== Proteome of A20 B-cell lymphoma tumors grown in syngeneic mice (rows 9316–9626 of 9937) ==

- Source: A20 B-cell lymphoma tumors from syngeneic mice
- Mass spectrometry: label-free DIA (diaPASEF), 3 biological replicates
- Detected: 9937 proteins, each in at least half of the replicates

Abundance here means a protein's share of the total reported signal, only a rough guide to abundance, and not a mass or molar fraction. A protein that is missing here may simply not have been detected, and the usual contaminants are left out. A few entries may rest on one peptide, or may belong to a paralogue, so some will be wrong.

gene	share (ppm)	detected in
Pir	1	3/3
Evpl	1	2/3
Tcp11l1	0.99	3/3
Rab11fip2	0.99	3/3
Ror1	0.99	2/3
Slc26a6	0.99	3/3
Lrrc8e	0.99	2/3
Tiam2	0.99	3/3
Acot11	0.99	3/3
Sgcb	0.99	3/3
Tbccd1	0.98	3/3
Znf524	0.98	2/3
Cd83	0.98	3/3
Arhgef39	0.98	3/3
Krcc1	0.98	2/3
Carmil1	0.98	3/3
Usp13	0.98	3/3
Iglc2	0.98	3/3
Extl1	0.98	3/3
Mmel1	0.97	2/3
Iho1	0.97	3/3
Ccn4	0.97	2/3
Znf628	0.97	3/3
Bhlhe40	0.97	3/3
Smtn	0.96	3/3
Wdr19	0.96	3/3
Rundc1	0.96	3/3
Cd248	0.96	3/3
Kalrn	0.96	3/3
Insig1	0.96	2/3
Sphk1	0.96	3/3
Slamf9	0.96	2/3
Ift70b	0.96	2/3
Fem1c	0.96	3/3
Cilp	0.96	3/3
Fam219b	0.95	3/3
Tmub2	0.95	3/3
Hipk1	0.95	3/3
Ank2	0.95	3/3
Paqr4	0.95	3/3
Tpsb2	0.95	3/3
Col7a1	0.95	3/3
P01636	0.94	2/3
Crabp1	0.94	2/3
Mpzl1	0.94	2/3
Dsc2	0.94	3/3
Yju2b	0.94	3/3
Q149G0	0.94	2/3
Inpp5e	0.93	3/3
Evi5	0.93	2/3
Tnfrsf13c	0.93	3/3
Zbtb48	0.93	3/3
Acsbg1	0.93	3/3
Skil	0.93	3/3
Plekhg2	0.93	3/3
Hhat	0.92	3/3
Marchf7	0.92	3/3
Bach1	0.92	3/3
Crppa	0.92	3/3
Arl5b	0.92	3/3
Notch1	0.92	3/3
Septin5	0.92	3/3
Smad3	0.91	3/3
Plpp5	0.91	2/3
Ca12	0.91	3/3
Ptov1	0.91	2/3
Smoc1	0.91	3/3
Epha5	0.91	3/3
Gpt	0.91	3/3
Cmc4	0.91	3/3
Tmem267	0.91	3/3
Znf112	0.91	3/3
C3ar1	0.91	2/3
St7l	0.9	3/3
Kel	0.9	2/3
Fnip2	0.9	2/3
Ubox5	0.9	3/3
Emp2	0.9	3/3
Robo4	0.9	3/3
Homer1	0.9	2/3
Gas2l3	0.9	3/3
Ccdc80	0.9	2/3
Cryab	0.9	2/3
Bcorl1	0.89	3/3
Dlg3	0.89	3/3
Prxl2c	0.89	2/3
Polm	0.89	3/3
Ccl6	0.89	3/3
Tmem51	0.89	3/3
Ccdc92	0.89	3/3
Kdelr1	0.89	3/3
Gucy1a1	0.88	3/3
Mapkbp1	0.88	3/3
Btnl2	0.88	3/3
Tatdn3	0.88	3/3
Hddc3	0.88	3/3
Dusp10	0.88	3/3
Vrtn	0.88	2/3
Rcor2	0.88	3/3
Tmem134	0.88	3/3
Alms1	0.88	2/3
Sec14l2	0.88	3/3
Zfp60	0.87	3/3
Npr2	0.87	2/3
Zc2hc1a	0.87	3/3
Dtx3	0.87	3/3
Hapln1	0.87	3/3
Antxr1	0.87	3/3
Acvr2a	0.87	2/3
Gypa	0.87	3/3
Bcl3	0.87	3/3
Tasor2	0.87	3/3
Ramac	0.87	2/3
Rab4a	0.86	3/3
Ggt7	0.86	3/3
Slco2b1	0.86	3/3
Itgb4	0.86	3/3
Rassf4	0.86	3/3
Trim68	0.86	3/3
Ryr3	0.86	3/3
Slc27a3	0.86	3/3
Disp1	0.86	2/3
Ubxn2a	0.86	3/3
Lysmd1	0.86	3/3
Il1r1	0.85	3/3
Cdr2	0.85	2/3
Tnfrsf1a	0.85	3/3
Eva1b	0.85	3/3
Irgc	0.85	3/3
Snapc2	0.85	3/3
Ric8b	0.85	3/3
Hoxc4	0.85	3/3
Apbb2	0.85	3/3
Tet3	0.85	3/3
Dnal1	0.84	2/3
Slc36a2	0.84	3/3
Ssbp2	0.84	2/3
Rnf169	0.84	3/3
Nrif1	0.84	2/3
Rbl2	0.84	3/3
Rcan3	0.83	3/3
Hdac4	0.83	3/3
Amn1	0.83	3/3
Il1r2	0.83	2/3
Cfap300	0.83	3/3
Chd9	0.83	3/3
Fam53b	0.83	3/3
Vill	0.83	2/3
Afp	0.82	3/3
Rab27b	0.82	3/3
Pear1	0.82	3/3
Dync2h1	0.82	3/3
Echdc3	0.81	3/3
Mpdz	0.81	3/3
Cdkn2b	0.81	3/3
Mvb12b	0.81	2/3
Asxl1	0.81	3/3
Csf2rb	0.8	2/3
Usp54	0.8	3/3
Sipa1l3	0.8	3/3
Arhgap26	0.8	3/3
Fgfr1	0.8	2/3
Rad51ap1	0.8	3/3
Mcpt4	0.8	2/3
Ahsp	0.79	3/3
Farp1	0.79	3/3
Insyn2a	0.79	3/3
Heph	0.79	3/3
Mgat4c	0.79	3/3
Cpeb2	0.79	3/3
Jag1	0.79	3/3
Plekhh1	0.79	2/3
Ucp2	0.79	3/3
Srr	0.79	3/3
Col26a1	0.79	2/3
Akap5	0.78	3/3
Rassf7	0.78	3/3
Frem1	0.78	2/3
Rbm48	0.78	2/3
E2f7	0.78	3/3
Chl1	0.78	3/3
Meis2	0.78	2/3
Hsd11b2	0.78	2/3
Znf608	0.78	2/3
P0C913	0.78	3/3
Cxcl16	0.77	3/3
Snrnp35	0.77	3/3
Nr1d1	0.77	3/3
Tmco3	0.77	2/3
F2r	0.77	3/3
Mapkapk5	0.77	3/3
Tlnrd1	0.77	3/3
Gbgt1	0.77	3/3
Amy1	0.76	3/3
Lag3	0.76	3/3
Stk40	0.76	3/3
Cep152	0.76	3/3
Dtnb	0.76	3/3
Pitpnm2	0.76	3/3
Ptprg	0.76	3/3
Ids	0.75	3/3
Megf8	0.75	3/3
Rtn4rl2	0.75	2/3
Ccdc82	0.74	3/3
Slc2a13	0.74	3/3
Coq10b	0.74	3/3
Itgae	0.74	3/3
Pdik1l	0.74	3/3
Gpatch2	0.73	3/3
Vil1	0.73	3/3
Tnn	0.73	3/3
Ttc3	0.73	3/3
Tnrc6c	0.73	3/3
Casp8ap2	0.73	3/3
Loxl2	0.73	3/3
Zfp1	0.73	3/3
Cchcr1	0.72	3/3
Saa3	0.72	2/3
N4bp2l2	0.72	3/3
Orm1	0.72	3/3
Trpm4	0.72	3/3
Kmt5b	0.72	3/3
Plcb2	0.72	3/3
Sytl4	0.72	2/3
Zmynd11	0.72	3/3
Mcm8	0.72	3/3
Asb7	0.71	3/3
Fancm	0.71	3/3
Chst2	0.71	2/3
Mob3c	0.71	3/3
Nmrk1	0.71	2/3
Cep120	0.71	3/3
Asb1	0.71	3/3
Vangl1	0.7	2/3
Lgals12	0.7	3/3
Chchd5	0.7	3/3
Limk1	0.7	3/3
Mob3b	0.7	2/3
Tent5a	0.7	2/3
Gfra2	0.7	3/3
Cd302	0.7	3/3
Adamtsl1	0.7	2/3
Tspan7	0.7	2/3
Ift46	0.7	2/3
Rin1	0.7	2/3
Ahdc1	0.69	2/3
L3hypdh	0.69	3/3
Gsdme	0.69	3/3
Rnf19a	0.69	2/3
Pla2g2d	0.69	3/3
Spsb2	0.69	2/3
Cst7	0.69	3/3
C1rl	0.69	3/3
Zmat1	0.68	3/3
Mapk11	0.68	3/3
Dpep2	0.68	3/3
Gmpr	0.68	3/3
Cdc42ep2	0.68	3/3
Ccr10	0.68	3/3
Ginm1	0.68	2/3
Thnsl2	0.68	3/3
Slc49a3	0.68	3/3
Tgif1	0.68	2/3
Ppp1r15b	0.68	3/3
Atxn7	0.68	2/3
P01819	0.67	2/3
Cdc42ep4	0.67	3/3
Sbk2	0.67	3/3
Dzip3	0.67	3/3
P04945	0.67	3/3
Loxl4	0.67	2/3
Tfpi	0.66	3/3
Pyurf	0.66	3/3
Mitf	0.66	2/3
Padi1	0.66	3/3
Gcna	0.66	3/3
Ly6g	0.66	3/3
Arhgap24	0.66	2/3
Tmco4	0.65	3/3
Grb10	0.65	3/3
St3gal3	0.65	3/3
Mical3	0.65	3/3
Atp13a4	0.65	3/3
Ighv3-6	0.65	3/3
Tsku	0.65	3/3
Pja1	0.65	3/3
Prkcq	0.64	3/3
Tbc1d8	0.64	3/3
Pik3r5	0.64	3/3
Xk	0.63	3/3
Lrrc75a	0.63	2/3
Crym	0.63	3/3
Igsf10	0.63	3/3
F7	0.63	3/3
Fv1	0.62	3/3
Adam19	0.62	2/3
Sema3e	0.62	3/3
Pcdhga4	0.62	2/3
Znf316	0.62	3/3
Cep83	0.62	3/3
Cdkn1a	0.62	3/3
Spag1	0.61	3/3
Adcy4	0.61	3/3
Srpk3	0.61	3/3
Klf10	0.61	3/3
Pkp4	0.61	3/3
Bbs10	0.61	2/3
Znf526	0.61	3/3
Egfl7	0.6	3/3
Vasn	0.6	3/3
Slc7a8	0.6	3/3